## DNM1, Dynamin-related GTPase, Candida albicans [A0A1D8PKC9]

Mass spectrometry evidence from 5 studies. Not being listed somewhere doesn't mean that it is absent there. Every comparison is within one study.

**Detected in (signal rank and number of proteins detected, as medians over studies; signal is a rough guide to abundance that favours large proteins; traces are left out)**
- cultured cells: rank 900 of 3600 (3 studies, 610 to 990)
- bone marrow-derived macrophages (Mus musculus with Candida albicans): rank 2500 of 9300 (1 study)

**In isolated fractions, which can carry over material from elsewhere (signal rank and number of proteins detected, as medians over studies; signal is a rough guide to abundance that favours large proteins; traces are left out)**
- cultured cells, mitochondria: rank 270 of 2000 (1 study)

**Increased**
- Candida albicans SC5314 cells; Spider medium vs YNB minimal medium: 1.6× (n=4)